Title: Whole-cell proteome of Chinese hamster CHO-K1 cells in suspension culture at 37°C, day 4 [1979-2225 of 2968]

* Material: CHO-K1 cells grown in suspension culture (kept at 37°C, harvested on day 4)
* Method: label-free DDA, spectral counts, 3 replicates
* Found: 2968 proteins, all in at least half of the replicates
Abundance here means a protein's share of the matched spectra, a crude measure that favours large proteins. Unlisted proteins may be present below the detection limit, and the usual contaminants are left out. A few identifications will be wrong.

1979. I79_001750, Transient receptor potential cation channel subfamily V member 2: 110 ppm
1980. Frmd4a, FERM domain-containing protein 4A: 110 ppm
1981. I79_015809, 3-hydroxy-3-methylglutaryl-coenzyme A reductase: 110 ppm
1982. Ctr9, RNA polymerase-associated protein CTR9-like: 110 ppm
1983. I79_016110, 60S ribosomal protein L28: 110 ppm
1984. Clpp, ATP-dependent Clp protease proteolytic subunit: 110 ppm
1985. Prune1, Protein prune-like: 110 ppm
1986. I79_007975, Phosphoglycolate phosphatase: 110 ppm
1987. Dhrs1, Dehydrogenase/reductase 1: 110 ppm
1988. H671_4g12064, Procollagen C-endopeptidase enhancer 1: 110 ppm
1989. Ect2, Protein ECT2: 110 ppm
1990. Ubl7, Ubiquitin-like protein 7: 110 ppm
1991. I79_000038, La-related protein 4B: 100 ppm
1992. I79_019887, Bromodomain adjacent to zinc finger domain protein 1A: 100 ppm
1993. Dclk1, Serine/threonine-protein kinase DCLK1: 100 ppm
1994. Dhx38, Pre-mRNA-splicing factor ATP-dependent RNA helicase PRP16: 100 ppm
1995. I79_010324, Malectin: 100 ppm
1996. I79_019425, Apoptosis-associated speck-like protein containing a CARD: 100 ppm
1997. I79_003112, ADP-ribosylation factor 5: 100 ppm
1998. H671_1g1638, Tropomyosin alpha-1 chain-like protein: 100 ppm
1999. I79_021880, MICOS complex subunit: 100 ppm
2000. Rab5b, small monomeric GTPase: 100 ppm
2001. I79_017733, 3-phosphoinositide-dependent protein kinase 1: 100 ppm
2002. I79_016555, DNA primase large subunit: 100 ppm
2003. CUNH12orf57, Protein C10: 100 ppm
2004. I79_024032, Phosphomannomutase: 100 ppm
2005. Slc25a10, Mitochondrial dicarboxylate carrier: 100 ppm
2006. Me2, Malic enzyme: 100 ppm
2007. I79_013824, Nicalin: 100 ppm
2008. I79_006992, Lymphocyte-specific helicase: 100 ppm
2009. I79_018232, Serine/threonine-protein kinase N2: 100 ppm
2010. I79_010535, Golgi phosphoprotein 3: 100 ppm
2011. I79_004483, Interferon-inducible protein: 100 ppm
2012. I79_020215, Actin-related protein 10: 100 ppm
2013. I79_019635, Ubiquitin-protein ligase E3A: 100 ppm
2014. Nubp2, Cytosolic Fe-S cluster assembly factor NUBP2: 100 ppm
2015. I79_024765, Actin-related protein 2: 100 ppm
2016. I79_020139, Neudesin: 100 ppm
2017. Mdc1, Mediator of DNA damage checkpoint protein 1: 100 ppm
2018. Aasdhppt, L-aminoadipate-semialdehyde dehydrogenase-phosphopantetheinyl transferase: 100 ppm
2019. I79_010972, 5'-nucleotidase domain-containing protein 1: 100 ppm
2020. I79_017721, RNA-binding protein with serine-rich domain 1: 100 ppm
2021. I79_013796, Protein TFG: 100 ppm
2022. H671_4g12145, SAFB-like transcription modulator: 100 ppm
2023. I79_000359, RING1 and YY1-binding protein: 100 ppm
2024. I79_014053, Abl interactor 1: 100 ppm
2025. I79_004121, Alkylglycerone-phosphate synthase: 100 ppm
2026. I79_016329, Ras-related protein Rab-31: 100 ppm
2027. Gpkow, G patch domain and KOW motif-containing protein: 100 ppm
2028. Mrpl40, 39S ribosomal protein L40: 100 ppm
2029. Vps26a, Vacuolar protein sorting-associated protein 26A: 100 ppm
2030. I79_003758, Huntingtin-interacting protein K: 100 ppm
2031. I79_005377, Talin-2: 100 ppm
2032. I79_008329, Uncharacterized protein C19orf43-like: 100 ppm
2033. I79_016946, Myosin-VI: 100 ppm
2034. Sf3b5, Splicing factor 3B subunit 5: 100 ppm
2035. I79_015721, Biorientation of chromosomes in cell division protein 1-like: 100 ppm
2036. I79_001268, Histone acetyltransferase type B catalytic subunit: 100 ppm
2037. Prkab1, 5'-AMP-activated protein kinase subunit beta-1: 100 ppm
2038. Ints4, Integrator complex subunit 4: 100 ppm
2039. LOC100755061, Swi5-dependent recombination DNA repair protein 1 homolog: 100 ppm
2040. Klc4, Kinesin light chain 4: 100 ppm
2041. LOC100759487, Small ubiquitin-related modifier: 100 ppm
2042. I79_018184, Agrin: 100 ppm
2043. Cuta, Protein CutA: 100 ppm
2044. I79_020497, Ubiquitin conjugation factor E4 B: 100 ppm
2045. I79_019528, PRUNE2: 100 ppm
2046. I79_026056, Pre-mRNA-processing-splicing factor 8: 100 ppm
2047. I79_019990, DnaJ-like subfamily A member 1: 100 ppm
2048. I79_015198, Phosphatidylinositol-5-phosphate 4-kinase type-2 gamma: 100 ppm
2049. I79_018843, Serine/threonine-protein phosphatase 5: 100 ppm
2050. I79_021035, Rab GDP dissociation inhibitor: 100 ppm
2051. Ndufaf7, Protein arginine methyltransferase NDUFAF7: 100 ppm
2052. Nln, Neurolysin, mitochondrial: 100 ppm
2053. I79_022515, Serine/threonine-protein phosphatase: 100 ppm
2054. Nusap1, Nucleolar and spindle-associated protein 1: 100 ppm
2055. I79_003235, DnaJ-like subfamily C member 13: 100 ppm
2056. Eef1akmt2, EEF1A lysine methyltransferase 2: 100 ppm
2057. I79_003347, Rab3 GTPase-activating protein catalytic subunit: 100 ppm
2058. Cnrip1, CB1 cannabinoid receptor-interacting protein 1: 100 ppm
2059. Ndufaf1, Complex I intermediate-associated protein 30, mitochondrial: 100 ppm
2060. I79_012552, Exosome complex exonuclease RRP42: 100 ppm
2061. I79_011926, Amyloid beta A4 protein: 100 ppm
2062. I79_015281, Dynein light chain Tctex-type 1: 100 ppm
2063. Chtf18, Chromosome transmission fidelity protein 18-like: 100 ppm
2064. I79_007220, NudC domain-containing protein 2: 100 ppm
2065. I79_007125, SH3 and PX domain-containing protein 2B: 100 ppm
2066. Fam107b, Protein FAM107B: 100 ppm
2067. Acbd6, Acyl-CoA-binding domain-containing protein 6: 100 ppm
2068. I79_007064, F-actin-capping protein subunit alpha: 100 ppm
2069. I79_011562, Rab GTPase-activating protein 1: 100 ppm
2070. I79_009411, KDEL motif-containing protein 2: 100 ppm
2071. Atpaf1, ATP synthase mitochondrial F1 complex assembly factor 1: 100 ppm
2072. Smpd4, Sphingomyelin phosphodiesterase 4: 100 ppm
2073. I79_022534, Amidophosphoribosyltransferase: 100 ppm
2074. I79_021676, Complement receptor type 2: 100 ppm
2075. Rnf2, E3 ubiquitin-protein ligase RING2: 100 ppm
2076. I79_020563, UPF0568 protein C14orf166-like: 100 ppm
2077. I79_023568, ATP synthase subunit b, mitochondrial: 100 ppm
2078. Gtf3c3, General transcription factor 3C polypeptide 3: 100 ppm
2079. I79_001099, Condensin-2 complex subunit D3: 100 ppm
2080. I79_009781, Pre-mRNA-splicing regulator WTAP: 100 ppm
2081. I79_025138, Nucleolar protein 9: 100 ppm
2082. I79_017241, Phosphorylase b kinase regulatory subunit: 100 ppm
2083. Dtd1, D-aminoacyl-tRNA deacylase: 100 ppm
2084. I79_025142, Tight junction protein ZO-2: 100 ppm
2085. Gemin2, Gem-associated protein 2: 100 ppm
2086. I79_024041, Adaptin ear-binding coat-associated protein 2: 100 ppm
2087. I79_013158, Putative pre-mRNA-splicing factor ATP-dependent RNA helicase DHX16: 100 ppm
2088. Yes1, Tyrosine-protein kinase: 100 ppm
2089. I79_000864, Lipoma-preferred partner: 100 ppm
2090. I79_021241, Nucleoporin 50 kDa: 100 ppm
2091. I79_000930, Nuclear pore complex protein Nup85: 100 ppm
2092. I79_013759, 60S ribosomal protein L7: 100 ppm
2093. I79_005538, Asparaginyl-tRNA synthetase, cytoplasmic: 100 ppm
2094. I79_012329, Coiled-coil domain-containing protein 25: 100 ppm
2095. I79_020604, DNA-directed RNA polymerase I subunit RPA1: 100 ppm
2096. Spryd4, SPRY domain-containing protein 4: 100 ppm
2097. I79_003770, Microtubule-associated protein 1A: 100 ppm
2098. Erlec1, Endoplasmic reticulum lectin 1: 100 ppm
2099. Cstb, Cystatin-B: 100 ppm
2100. I79_022301, Calcium/calmodulin-dependent protein kinase type II delta chain: 100 ppm
2101. Ggact, AIG2-like domain-containing protein 1: 100 ppm
2102. I79_005263, TBC1 domain family member 15: 100 ppm
2103. I79_022091, Protein kinase C delta-binding protein: 100 ppm
2104. I79_020413, Replication factor C subunit 3: 100 ppm
2105. I79_026147, ATP-dependent RNA helicase DHX8: 100 ppm
2106. Cetn3, Centrin-3: 100 ppm
2107. Stub1, STIP1-likey and U box-containing protein 1: 100 ppm
2108. Rnaseh2a, Ribonuclease: 100 ppm
2109. Elp5, Dermal papilla-derived protein 6-like: 100 ppm
2110. I79_023463, Serine/threonine-protein phosphatase 2A activator: 100 ppm
2111. I79_024698, UPF0688 protein C1orf174-like: 100 ppm
2112. Gemin6, Gem-associated protein 6: 100 ppm
2113. I79_015758, Protein dopey-2: 100 ppm
2114. I79_015379, Poly(U)-binding-splicing factor PUF60: 100 ppm
2115. I79_007401, L-fucose kinase: 100 ppm
2116. I79_012175, Zinc finger E-box-binding homeobox 1: 100 ppm
2117. Ssbp1, Single-stranded DNA-binding protein, mitochondrial: 100 ppm
2118. Ddx24, ATP-dependent RNA helicase DDX24: 100 ppm
2119. H671_xg20512, SH3 domain-containing kinase-binding protein 1: 100 ppm
2120. Tap2, Antigen peptide transporter 1: 100 ppm
2121. I79_013957, Host cell factor: 100 ppm
2122. I79_017756, Myotubularin-related protein 5: 100 ppm
2123. I79_024025, NHP2-like protein 1: 100 ppm
2124. I79_001564, Metastasis-associated protein MTA3: 100 ppm
2125. I79_012193, 60S ribosomal protein L19: 99 ppm, detected in 2 of 3
2126. I79_009556, TSC22 domain family protein 2: 94 ppm
2127. I79_011045, Afadin: 93 ppm, detected in 2 of 3
2128. Washc1, WAS protein family-like 1: 92 ppm
2129. I79_012588, Myomegalin: 92 ppm
2130. Eif1ad, Putative RNA-binding protein EIF1AD: 92 ppm
2131. I79_019639, Kinesin-like protein: 92 ppm
2132. I79_010080, Cytoskeleton-associated protein 2: 92 ppm
2133. I79_022935, Dedicator of cytokinesis protein 1: 92 ppm
2134. I79_017842, Myeloid-associated differentiation marker: 92 ppm
2135. I79_008209, tRNA-dihydrouridine(47) synthase: 92 ppm
2136. I79_000007, Inter-alpha-trypsin inhibitor heavy chain H5: 92 ppm
2137. Atp2b4, Calcium-transporting ATPase: 92 ppm
2138. I79_014746, THO complex subunit 1: 92 ppm
2139. I79_021192, Density-regulated protein: 92 ppm
2140. Acadvl, Very long-chain specific acyl-CoA dehydrogenase, mitochondrial: 92 ppm
2141. I79_019704, Anaphase-promoting complex subunit 4: 91 ppm, detected in 2 of 3
2142. I79_017691, Annexin: 91 ppm, detected in 2 of 3
2143. Fn3krp, Ketosamine-3-kinase: 90 ppm
2144. H671_3g8826, Putative ATP-dependent RNA helicase DDX41: 90 ppm
2145. Trappc4, Trafficking protein particle complex subunit: 90 ppm
2146. I79_023163, 60S ribosomal protein L34: 90 ppm
2147. I79_021947, Transmembrane protein 132A: 90 ppm
2148. I79_012888, E3 ubiquitin-protein ligase KCMF1: 90 ppm
2149. I79_005141, Bone marrow stromal antigen 2: 90 ppm
2150. Gnpnat1, Glucosamine 6-phosphate N-acetyltransferase: 90 ppm
2151. Ppp2r5e, Serine/threonine-protein phosphatase 2A 56 kDa regulatory subunit: 90 ppm
2152. Polr2h, DNA-directed RNA polymerases I, II, and III subunit RPABC3: 90 ppm
2153. Rex1bd, Required for excision 1-B domain containing: 90 ppm
2154. I79_023513, Phosphomannomutase: 90 ppm
2155. I79_005195, Striatin-3: 90 ppm
2156. I79_015922, Small nuclear ribonucleoprotein Sm D3: 90 ppm
2157. I79_004977, RNA-binding protein 10: 90 ppm
2158. Zhx2, Zinc fingers and homeoboxes protein 2: 90 ppm
2159. I79_004978, NADH dehydrogenase [ubiquinone] 1 beta subcomplex subunit 11, mitochondrial: 90 ppm
2160. H671_3g8971, Small acidic protein: 90 ppm
2161. Gins3, DNA replication complex GINS protein PSF3: 90 ppm
2162. Mix23, Coiled-coil domain-containing protein 58: 90 ppm
2163. I79_014598, Protein ERGIC-53: 90 ppm
2164. I79_008257, Nucleosome assembly protein 1-like 1: 90 ppm
2165. Chaf1a, Chromatin assembly factor 1 subunit A: 90 ppm
2166. I79_008141, Phosphoglycerate mutase family member 5: 90 ppm
2167. Rab5a, Ras-related protein Rab-5A: 90 ppm
2168. I79_019749, TRM112-like protein: 90 ppm
2169. I79_012210, Polyadenylate-binding protein 4: 90 ppm
2170. I79_007837, NADH dehydrogenase [ubiquinone] 1 alpha subcomplex subunit 12: 90 ppm
2171. I79_007503, Acetyl-coenzyme A synthetase, cytoplasmic: 90 ppm
2172. I79_002719, Period circadian protein-like 1: 90 ppm
2173. I79_016682, 60S ribosome subunit biogenesis protein NIP7-like: 90 ppm
2174. I79_014393, Succinate dehydrogenase cytochrome b560 subunit, mitochondrial: 90 ppm
2175. Usp36, ubiquitinyl hydrolase 1: 90 ppm
2176. I79_015349, Cleavage and polyadenylation specificity factor subunit 1: 90 ppm
2177. I79_020377, 60S ribosomal protein L29: 90 ppm
2178. I79_009243, Methyl-CpG-binding domain protein 3: 90 ppm
2179. I79_015441, Phosphatidylinositide phosphatase SAC1: 90 ppm
2180. I79_006541, TSC22 domain family protein 1: 90 ppm
2181. I79_006250, Glia maturation factor: 90 ppm
2182. Stx4, Syntaxin-4: 90 ppm
2183. I79_006684, Histone deacetylase complex subunit SAP18: 90 ppm
2184. I79_014742, Protein disulfide-isomerase TMX3: 90 ppm
2185. I79_004564, Regulation of nuclear pre-mRNA domain-containing protein 2: 90 ppm
2186. I79_021093, Sterol regulatory element-binding protein 2: 90 ppm
2187. Shq1, Protein SHQ1-like: 90 ppm
2188. Ptpdc1, Protein tyrosine phosphatase domain-containing protein 1: 90 ppm
2189. Ssu72, RNA polymerase II subunit A C-terminal domain phosphatase SSU72: 90 ppm
2190. Dtd2, Putative D-tyrosyl-tRNA(Tyr) deacylase 2: 90 ppm
2191. I79_010492, Ubiquitin carboxyl-terminal hydrolase 48: 90 ppm
2192. I79_010528, Activated RNA polymerase II transcriptional coactivator p15: 90 ppm
2193. I79_021812, Transcription factor p65: 90 ppm
2194. I79_011227, WD repeat-containing protein 36: 90 ppm
2195. Odr4, Protein odr-4-like: 90 ppm
2196. I79_018150, NADH dehydrogenase [ubiquinone] iron-sulfur protein 8, mitochondrial: 90 ppm
2197. I79_010618, 40S ribosomal protein S19: 90 ppm
2198. I79_021583, Lysosome membrane protein 2: 90 ppm
2199. I79_023295, Eukaryotic elongation factor 2 kinase: 90 ppm
2200. I79_011177, DnaJ-like subfamily C member 21: 90 ppm
2201. I79_009086, Ubiquitin-conjugating enzyme E2 variant 1: 90 ppm
2202. I79_012801, Cytochrome c oxidase subunit 6B1: 90 ppm
2203. I79_001115, Amyloid-like protein 2: 90 ppm
2204. I79_023266, Fumarylacetoacetase: 90 ppm
2205. I79_001796, Cell division cycle protein 123-like: 90 ppm
2206. Tubgcp3, Gamma-tubulin complex component: 90 ppm
2207. I79_022962, Gonadotropin-releasing hormone receptor: 90 ppm
2208. I79_022567, Amidophosphoribosyltransferase: 90 ppm
2209. Slc25a22, Glutamate carrier 1: 90 ppm
2210. I79_016311, PRKC apoptosis WT1 regulator protein: 90 ppm
2211. I79_009195, RING finger protein 126: 90 ppm
2212. I79_013728, Ankyrin repeat and FYVE domain-containing protein 1: 90 ppm
2213. H671_1g3186, Pre-mRNA-splicing factor SPF27: 90 ppm
2214. I79_000094, RRP15-like protein: 90 ppm
2215. Imp3, U3 small nucleolar ribonucleoprotein protein IMP3: 90 ppm
2216. H671_1g2776, Sialidase-1: 90 ppm
2217. I79_017076, BRI3-binding protein: 90 ppm
2218. I79_016219, RNA pseudouridylate synthase domain-containing protein 2: 90 ppm
2219. I79_017439, Triosephosphate isomerase: 90 ppm
2220. I79_025417, Transcription termination factor 1: 90 ppm
2221. I79_013671, Pre-mRNA-splicing factor RBM22: 90 ppm
2222. I79_004040, Synaptojanin-2-binding protein: 90 ppm
2223. Mri1, Methylthioribose-1-phosphate isomerase: 89 ppm
2224. I79_022052, Exosome complex exonuclease RRP4: 89 ppm
2225. I79_010661, Coiled-coil domain-containing protein 109A: 89 ppm